**Acetyl-coenzyme A synthetase (acss2), Danio rerio [A0A2R8Q6G5]**

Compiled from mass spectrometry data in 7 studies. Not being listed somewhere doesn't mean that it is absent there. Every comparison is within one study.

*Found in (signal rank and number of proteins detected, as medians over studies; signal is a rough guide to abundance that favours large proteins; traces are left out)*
• sperm [no. 1000 of 4700 (1 study)]
• ventricle [no. 1100 of 5000 (1 study)]
• eye [no. 890 of 2700 (1 study)]
• PAC2 cells [no. 1600 of 6400 (1 study)]
• atrium [no. 1500 of 5300 (1 study)]
• larval trunk [no. 2000 of 5700 (1 study)]
• endothelial cells [no. 1200 of 2000 (1 study)]
• liver [no. 2700 of 5200 (1 study)]